Title: Protein content of rat testis measured by Zeno SWATH DIA (rows 1–320 of 2887)

Fresh-frozen rat testis was digested into peptides and analysed by micro-flow liquid chromatography with data-independent acquisition (Zeno SWATH) on a ZenoTOF 7600. The same digest was injected repeatedly as part of a method comparison across rat organs, and proteins were quantified with DIA-NN.

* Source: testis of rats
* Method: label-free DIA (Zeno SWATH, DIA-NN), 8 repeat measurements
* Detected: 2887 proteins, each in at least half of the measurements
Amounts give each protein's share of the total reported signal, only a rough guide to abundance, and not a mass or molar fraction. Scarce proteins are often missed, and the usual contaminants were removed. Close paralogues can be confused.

Heat shock-related 70 kDa protein 2 (Hspa2): 2%; Phosphatidylethanolamine-binding protein 1 (Pebp1): 1.1%; Albumin (Alb): 1%; Heat shock protein HSP 90-alpha (Hsp90aa1): 0.86%; Histone H4 (H4c2): 0.8%; 14-3-3 protein epsilon (Ywhae): 0.8%; Glutathione S-transferase Mu 2 (Gstm2): 0.79%; Glutathione S-transferase alpha-3 (Gsta3): 0.72%; Peroxiredoxin-4 (Prdx4): 0.71%; Histone H2B type 1-A (H2bc1): 0.69%; Non-selective voltage-gated ion channel VDAC2 (Vdac2): 0.69%; Tubulin beta-4B chain (Tubb4b): 0.64%; Collagen alpha-1(I) chain (Col1a1): 0.61%.
Vimentin (Vim): 0.61%; Fatty acid-binding protein 9 (Fabp9): 0.57%; Endoplasmin (Hsp90b1): 0.56%; Calmodulin-1 (Calm1/Calm2/Calm3): 0.56%; Glutathione S-transferase Mu 5 (Gstm5): 0.53%; Tubulin alpha-4A chain (Tuba4a): 0.5%; Heat shock protein HSP 90-beta (Hsp90ab1): 0.5%; Elongation factor 1-alpha 1 (Eef1a1): 0.48%; Serotransferrin (Tf): 0.48%; Phospholipid hydroperoxide glutathione peroxidase (Gpx4): 0.47%; Peptidyl-prolyl cis-trans isomerase A (Ppia): 0.46%; GTP-binding nuclear protein Ran (Ran): 0.43%; 14-3-3 protein zeta/delta (Ywhaz): 0.43%.
Galectin-1 (Lgals1): 0.42%; Glutathione S-transferase Mu 1 (Gstm1): 0.41%; Tubulin alpha-1C chain (Tuba1c): 0.4%; Heterogeneous nuclear ribonucleoproteins A2/B1 (Hnrnpa2b1): 0.4%; Aldo-keto reductase family 1 member B1 (Akr1b1): 0.39%; Peroxiredoxin-1 (Prdx1): 0.38%; Alpha-enolase (Eno1): 0.38%; Calreticulin (Calr): 0.37%; Outer dense fiber protein 2 (Odf2): 0.36%; Solute carrier family 2, facilitated glucose transporter member 3 (Slc2a3): 0.35%; Glycerol-3-phosphate phosphatase (Pgp): 0.35%; Acyl-CoA-binding protein (Dbi): 0.35%; Actin, cytoplasmic 1 (Actb/Actg1): 0.34%.
Macrophage migration inhibitory factor (Mif): 0.34%; Prostaglandin E synthase 3 (Ptges3): 0.34%; Histone H2A type 2-A (H2ac18): 0.33%; Protein disulfide-isomerase A3 (Pdia3): 0.32%; Alpha-1-antiproteinase (Serpina1): 0.32%; Glutathione S-transferase Mu 7 (Gstm7): 0.31%; Alpha-1-inhibitor 3 (A1i3): 0.31%; Adenosine 5'-monophosphoramidase HINT1 (Hint1): 0.31%; Parkinson disease protein 7 homolog (Park7): 0.3%; L-lactate dehydrogenase B chain (Ldhb): 0.3%; Hydroxymethylglutaryl-CoA synthase, mitochondrial (Hmgcs2): 0.3%; Carboxylesterase 1D (Ces1d): 0.29%; Hemoglobin subunit beta-1 (Hbb): 0.29%.
Cytochrome c oxidase subunit 2 (Mt-co2): 0.28%; Actin, alpha skeletal muscle (Acta1): 0.28%; ADP-ribosylation factor 5 (Arf5): 0.27%; Endoplasmic reticulum chaperone BiP (Hspa5): 0.27%; Aldehyde dehydrogenase, mitochondrial (Aldh2): 0.27%; Pyruvate kinase PKM (Pkm): 0.27%; Isoaspartyl peptidase/L-asparaginase (Asrgl1): 0.26%; Glutamine synthetase (Glul): 0.26%; Heat shock cognate 71 kDa protein (Hspa8): 0.26%; Cytoplasmic dynein 1 heavy chain 1 (Dync1h1): 0.26%; Eukaryotic initiation factor 4A-II (Eif4a2): 0.26%; Nuclear autoantigenic sperm protein (Nasp): 0.26%; Eukaryotic translation initiation factor 5A-1 (Eif5a): 0.25%.
Y-box-binding protein 1 (Ybx1): 0.25%; Outer dense fiber protein 1 (Odf1): 0.25%; Heterogeneous nuclear ribonucleoprotein A3 (Hnrnpa3): 0.25%; T-complex protein 1 subunit beta (Cct2): 0.25%; T-complex protein 1 subunit gamma (Cct3): 0.24%; Heterogeneous nuclear ribonucleoprotein K (Hnrnpk): 0.24%; 10 kDa heat shock protein, mitochondrial (Hspe1): 0.24%; Peroxiredoxin-6 (Prdx6): 0.24%; Peroxiredoxin-2 (Prdx2): 0.24%; Dihydrolipoyllysine-residue acetyltransferase component of pyruvate dehydrogenase complex, mitochondrial (Dlat): 0.23%; T-complex protein 1 subunit delta (Cct4): 0.23%; Collagen alpha-2(I) chain (Col1a2): 0.23%; Nucleoside diphosphate kinase B (Nme2): 0.22%.
Serine protease inhibitor A3L (Serpina3l): 0.22%; Ubiquitin-ribosomal protein eS31 fusion protein (Rps27a): 0.22%; Fatty acid-binding protein, adipocyte (Fabp4): 0.22%; Tubulin beta-3 chain (Tubb3): 0.22%; Polyadenylate-binding protein 1 (Pabpc1): 0.21%; ATP synthase F(1) complex catalytic subunit beta, mitochondrial (Atp5f1b): 0.21%; L-lactate dehydrogenase C chain (Ldhc): 0.2%; Transitional endoplasmic reticulum ATPase (Vcp): 0.2%; Tubulin-specific chaperone A (Tbca): 0.2%; Superoxide dismutase [Cu-Zn] (Sod1): 0.2%; Normal mucosa of esophagus-specific gene 1 protein (Nmes1): 0.19%; Serine protease inhibitor A3K (Serpina3k): 0.19%; T-complex protein 1 subunit epsilon (Cct5): 0.19%.
Large ribosomal subunit protein P2 (Rplp2): 0.19%; Serine/arginine-rich splicing factor 5 (Srsf5): 0.19%; Profilin-1 (Pfn1): 0.19%; Large ribosomal subunit protein eL6 (Rpl6): 0.19%; Inositol-3-phosphate synthase 1 (Isyna1): 0.19%; Cytochrome c oxidase subunit 4 isoform 1, mitochondrial (Cox4i1): 0.19%; Diazepam-binding inhibitor-like 5 (Dbil5): 0.19%; Histone H3.3 (H3-3b): 0.18%; Fatty acid-binding protein, heart (Fabp3): 0.18%; Histone H1.1 (H1-1): 0.18%; Aldehyde dehydrogenase 1A1 (Aldh1a1): 0.18%; Spliceosome RNA helicase Ddx39b (Ddx39b): 0.18%; Ras-related protein Rab-1A (Rab1A): 0.17%.
T-complex protein 1 subunit alpha (Tcp1): 0.17%; Tubulin beta-5 chain (Tubb5): 0.17%; Ubiquitin-conjugating enzyme E2 N (Ube2n): 0.17%; Heterogeneous nuclear ribonucleoprotein U (Hnrnpu): 0.17%; Cofilin-1 (Cfl1): 0.17%; Histone H1t (H1-6): 0.17%; Histone H2B type 1 (Q00715): 0.17%; Cyclin-dependent kinase 16 (Cdk16): 0.16%; Mitochondrial potassium channel (Ccdc51): 0.16%; Calnexin (Canx): 0.16%; Histone H1.4 (H1-4): 0.16%; Cullin-associated NEDD8-dissociated protein 1 (Cand1): 0.16%; Hypoxia up-regulated protein 1 (Hyou1): 0.16%.
ATP synthase F(1) complex subunit alpha, mitochondrial (Atp5f1a): 0.16%; Glutathione S-transferase alpha-4 (Gsta4): 0.16%; Elongation factor 2 (Eef2): 0.16%; Cytochrome c oxidase subunit 6C-2 (Cox6c2): 0.16%; Calcium-binding and spermatid-specific protein 1 (Cabs1): 0.15%; Hydroxyacylglutathione hydrolase, mitochondrial (Hagh): 0.15%; High mobility group protein B2 (Hmgb2): 0.15%; Trifunctional enzyme subunit beta, mitochondrial (Hadhb): 0.15%; Stathmin (Stmn1): 0.15%; Glyceraldehyde-3-phosphate dehydrogenase (Gapdh): 0.15%; Glutaredoxin-3 (Glrx3): 0.15%; Rab GDP dissociation inhibitor beta (Gdi2): 0.15%; Fatty acid synthase (Fasn): 0.15%.
CDK5 regulatory subunit-associated protein 3 (Cdk5rap3): 0.15%; Non-selective voltage-gated ion channel VDAC3 (Vdac3): 0.15%; L-lactate dehydrogenase A chain (Ldha): 0.15%; Complement C3 (C3): 0.15%; Trifunctional enzyme subunit alpha, mitochondrial (Hadha): 0.14%; Carbonyl reductase [NADPH] 1 (Cbr1): 0.14%; ADP/ATP translocase 2 (Slc25a5): 0.14%; Saccharopine dehydrogenase-like oxidoreductase (Sccpdh): 0.14%; Endoplasmic reticulum resident protein 29 (Erp29): 0.14%; Fructose-bisphosphate aldolase A (Aldoa): 0.14%; Malate dehydrogenase, mitochondrial (Mdh2): 0.14%; Stress-induced-phosphoprotein 1 (Stip1): 0.14%; Cytochrome c oxidase subunit 5B, mitochondrial (Cox5b): 0.14%.
Hemopexin (Hpx): 0.14%; Small ribosomal subunit protein eS26 (Rps26): 0.14%; Triosephosphate isomerase (Tpi1): 0.14%; Ras-related protein Rab-6A (Rab6a): 0.14%; 14-3-3 protein theta (Ywhaq): 0.14%; Large ribosomal subunit protein uL24 (Rpl26): 0.13%; Malate dehydrogenase, cytoplasmic (Mdh1): 0.13%; Testis-expressed protein 101 (Tex101): 0.13%; Small ribosomal subunit protein uS15 (Rps13): 0.13%; L-gulonolactone oxidase (Gulo): 0.13%, detected in 6 of 8; ADP-ribosylation factor-like protein 3 (Arl3): 0.13%; Decorin (Dcn): 0.13%; Tropomyosin alpha-3 chain (Tpm3): 0.13%.
Triokinase/FMN cyclase (Tkfc): 0.13%; A-kinase anchor protein 4 (Akap4): 0.13%; Adenylyl cyclase-associated protein 1 (Cap1): 0.13%; Fibromodulin (Fmod): 0.13%; Transthyretin (Ttr): 0.13%; Heat shock 70 kDa protein 1-like (Hspa1l): 0.12%; Small ribosomal subunit protein eS25 (Rps25): 0.12%; Heterogeneous nuclear ribonucleoprotein F (Hnrnpf): 0.12%; Large ribosomal subunit protein uL4 (Rpl4): 0.12%; Heat shock protein 75 kDa, mitochondrial (Trap1): 0.12%; Ras-related protein Rab-11B (Rab11b): 0.12%; Citrate synthase, mitochondrial (Cs): 0.12%; Transcription intermediary factor 1-beta (Trim28): 0.12%.
Hsc70-interacting protein (St13): 0.12%; Elongation factor 1-gamma (Eef1g): 0.12%; Ubiquitin carboxyl-terminal hydrolase isozyme L1 (Uchl1): 0.12%; Heterogeneous nuclear ribonucleoprotein D-like (Hnrnpdl): 0.12%; Small ribosomal subunit protein uS8 (Rps15a): 0.12%; Large ribosomal subunit protein eL18 (Rpl18): 0.12%; Pyruvate dehydrogenase E1 component subunit beta, mitochondrial (Pdhb): 0.12%; Small ribosomal subunit protein eS6 (Rps6): 0.12%; Nucleolin (Ncl): 0.12%; CD59 glycoprotein (Cd59): 0.12%; Serine/arginine-rich splicing factor 2 (Srsf2): 0.12%; Succinate--CoA ligase [ADP/GDP-forming] subunit alpha, mitochondrial (Suclg1): 0.12%; Elongation factor 1-delta (Eef1d): 0.12%.
Small ribosomal subunit protein uS2 (Rpsa): 0.12%; Y-box-binding protein 3 (Ybx3): 0.12%; Vesicle-associated membrane protein-associated protein A (Vapa): 0.11%; Large ribosomal subunit protein uL18 (Rpl5): 0.11%; Peptidyl-prolyl cis-trans isomerase B (Ppib): 0.11%; Thioredoxin-dependent peroxide reductase, mitochondrial (Prdx3): 0.11%; Large ribosomal subunit protein eL33 (Rpl35a): 0.11%; Hemoglobin subunit beta-2 (P11517): 0.11%; Phosphoglycerate kinase 1 (Pgk1): 0.11%; Large ribosomal subunit protein uL23 (Rpl23a): 0.11%; Small ribosomal subunit protein uS9 (Rps16): 0.11%; Carbonic anhydrase 3 (Ca3): 0.11%; Heterogeneous nuclear ribonucleoprotein D0 (Hnrnpd): 0.11%.
Dynein light chain 1, cytoplasmic (Dynll1): 0.11%; Cytochrome c oxidase subunit 5A, mitochondrial (Cox5a): 0.11%; 60 kDa heat shock protein, mitochondrial (Hspd1): 0.11%; NAD(P)H-hydrate epimerase (Naxe): 0.11%; Lumican (Lum): 0.11%; High mobility group protein B1 (Hmgb1): 0.11%; Guanine nucleotide-binding protein G(i) subunit alpha-2 (Gnai2): 0.11%; Large ribosomal subunit protein eL8 (Rpl7a): 0.11%; Heterogeneous nuclear ribonucleoprotein C (Hnrnpc): 0.11%; Small ribosomal subunit protein eS12 (Rps12): 0.11%; Stress-70 protein, mitochondrial (Hspa9): 0.11%; Glutathione S-transferase LANCL1 (Lancl1): 0.11%; Protein S100-A8 (S100a8): 0.1%, detected in 6 of 8.
14-3-3 protein beta/alpha (Ywhab): 0.1%; CDGSH iron-sulfur domain-containing protein 1 (Cisd1): 0.1%; Myosin light polypeptide 6 (Myl6): 0.1%; Large ribosomal subunit protein uL11 (Rpl12): 0.1%; Proteasome subunit alpha type-1 (Psma1): 0.1%; Small ribosomal subunit protein uS3 (Rps3): 0.1%; Heterogeneous nuclear ribonucleoprotein M (Hnrnpm): 0.1%; Small ribosomal subunit protein eS8 (Rps8): 0.1%; Large ribosomal subunit protein uL13 (Rpl13a): 0.1%; Large ribosomal subunit protein uL29 (Rpl35): 0.099%; 3-ketoacyl-CoA thiolase, mitochondrial (Acaa2): 0.099%; Thioredoxin (Txn): 0.098%; Large ribosomal subunit protein uL6 (Rpl9): 0.098%.
DNA repair protein RAD50 (Rad50): 0.098%; Lactoylglutathione lyase (Glo1): 0.097%; Large ribosomal subunit protein eL38 (Rpl38): 0.097%; Large ribosomal subunit protein eL34 (Rpl34): 0.097%; Protein disulfide-isomerase (P4hb): 0.097%; Small ribosomal subunit protein RACK1 (Rack1): 0.097%; Transgelin (Tagln): 0.097%; ADP/ATP translocase 1 (Slc25a4): 0.096%; Small ribosomal subunit protein uS4 (Rps9): 0.096%; Tubulin beta-2A chain (Tubb2a): 0.096%; Succinyl-CoA:3-ketoacid coenzyme A transferase 2A, mitochondrial (Oxct2a): 0.096%; Large ribosomal subunit protein uL1 (Rpl10a): 0.096%; Murinoglobulin-1 (Mug1): 0.095%.
Peptidyl-prolyl cis-trans isomerase FKBP1A (Fkbp1a): 0.095%; Ras-related protein Rap-1b (Rap1b): 0.095%; Nardilysin (Nrdc): 0.095%; Tropomyosin alpha-1 chain (Tpm1): 0.094%; Clathrin heavy chain 1 (Cltc): 0.094%; ATP synthase peripheral stalk subunit OSCP, mitochondrial (Atp5po): 0.094%; Prohibitin 1 (Phb1): 0.093%; ATP synthase F(0) complex subunit e, mitochondrial (Atp5me): 0.093%; Small ribosomal subunit protein eS1 (Rps3a): 0.093%; Small ribosomal subunit protein uS10 (Rps20): 0.093%; Dihydrolipoyl dehydrogenase, mitochondrial (Dld): 0.093%; Hypoxanthine-guanine phosphoribosyltransferase (Hprt1): 0.092%; Annexin A5 (Anxa5): 0.092%.
Small ribosomal subunit protein eS19 (Rps19): 0.092%; Cytosolic acyl coenzyme A thioester hydrolase (Acot7): 0.091%; Small ribosomal subunit protein uS5 (Rps2): 0.091%; Thimet oligopeptidase (Thop1): 0.09%; Argininosuccinate synthase (Ass1): 0.09%; Solute carrier family 25 member 3 (Slc25a3): 0.09%; RuvB-like 1 (Ruvbl1): 0.09%; Large ribosomal subunit protein eL14 (Rpl14): 0.09%; RNA-binding protein FXR1 (Fxr1): 0.089%; Large ribosomal subunit protein uL16 (Rpl10): 0.089%; Importin subunit beta-1 (Kpnb1): 0.088%; Fetuin-B (Fetub): 0.088%; Ubiquitin-conjugating enzyme E2 D3 (Ube2d3): 0.088%.
Heterogeneous nuclear ribonucleoprotein L (Hnrnpl): 0.087%; Long-chain-fatty-acid--CoA ligase ACSBG1 (Acsbg1): 0.087%; Large ribosomal subunit protein uL2 (Rpl8): 0.087%; Apolipoprotein A-I (Apoa1): 0.087%; Angiotensin-converting enzyme (Ace): 0.086%; S-phase kinase-associated protein 1 (Skp1): 0.086%; Ubiquitin-like modifier-activating enzyme 1 (Uba1): 0.085%; PC4 and SFRS1-interacting protein (Psip1): 0.085%; Peroxiredoxin-like 2A (Prxl2a): 0.084%; NADP-dependent malic enzyme (Me1): 0.084%; Nucleophosmin (Npm1): 0.084%; Alpha-2-HS-glycoprotein (Ahsg): 0.084%; Large ribosomal subunit protein eL13 (Rpl13): 0.083%.
Destrin (Dstn): 0.083%; Adenosylhomocysteinase (Ahcy): 0.083%; Large ribosomal subunit protein eL24 (Rpl24): 0.083%; Myosin regulatory light polypeptide 9 (Myl9): 0.083%; Fatty acid-binding protein 5 (Fabp5): 0.083%; Ornithine decarboxylase antizyme 3 (Oaz3): 0.082%; cAMP-dependent protein kinase catalytic subunit alpha (Prkaca): 0.082%; Myotrophin (Mtpn): 0.082%; T-complex protein 11 homolog (Tcp11): 0.082%; Acrosin-binding protein (Acrbp): 0.082%; Translationally-controlled tumor protein (Tpt1): 0.081%; Small ribosomal subunit protein uS13 (Rps18): 0.081%; Proteasome subunit beta type-1 (Psmb1): 0.081%.
tRNA methyltransferase 10 homolog C (Trmt10c): 0.08%; GMP synthase [glutamine-hydrolyzing] (Gmps): 0.08%; Transketolase (Tkt): 0.079%; Cilia- and flagella-associated protein 36 (Cfap36): 0.078%; Cytochrome c, somatic (Cycs): 0.078%; Protein disulfide-isomerase A4 (Pdia4): 0.078%; Histone H1.9 (H1-9): 0.077%; Large ribosomal subunit protein eL27 (Rpl27): 0.077%; Large ribosomal subunit protein uL10 (Rplp0): 0.077%; KH domain-containing, RNA-binding, signal transduction-associated protein 1 (Khdrbs1): 0.077%; Myosin-11 (Myh11): 0.077%; Heterogeneous nuclear ribonucleoprotein H (Hnrnph1): 0.077%; Phosphoglycerate mutase 1 (Pgam1): 0.076%.
Nuclear migration protein nudC (Nudc): 0.076%; Clusterin (Clu): 0.076%; Large ribosomal subunit protein uL5 (Rpl11): 0.076%; Aldo-keto reductase family 1 member A1 (Akr1a1): 0.076%; Glucose-6-phosphate isomerase (Gpi): 0.075%; 4-trimethylaminobutyraldehyde dehydrogenase (Aldh9a1): 0.075%; Aconitate hydratase, mitochondrial (Aco2): 0.075%; Large proline-rich protein BAG6 (Bag6): 0.075%; Ubiquitin-like protein NEDD8 (Nedd8): 0.075%; Xaa-Pro aminopeptidase 1 (Xpnpep1): 0.075%; Glutathione S-transferase theta-2 (Gstt2): 0.075%; D-3-phosphoglycerate dehydrogenase (Phgdh): 0.075%; Tubulin alpha-8 chain (Tuba8): 0.074%.
Hemoglobin subunit alpha-1/2 (Hba1): 0.074%; Protein diaphanous homolog 1 (Diaph1): 0.074%; Proteasome subunit alpha type-2 (Psma2): 0.074%; Proteasome subunit alpha type-4 (Psma4): 0.074%; Mitochondrial ribonuclease P catalytic subunit (Prorp): 0.073%, detected in 7 of 8; Alpha-1-macroglobulin (A1m): 0.073%; Small ribosomal subunit protein eS21 (Rps21): 0.073%; Microsomal glutathione S-transferase 1 (Mgst1): 0.073%.

The germ-cell chaperone HSPA2 ranks first, and spermatid proteins such as fatty-acid-binding protein 9, outer dense fiber protein 2 and phospholipid hydroperoxide glutathione peroxidase (GPX4) are prominent. Numerous mu-class glutathione S-transferases are also high, while collagen I and serum proteins such as albumin and alpha-1-antiproteinase come from the capsule, interstitium and blood.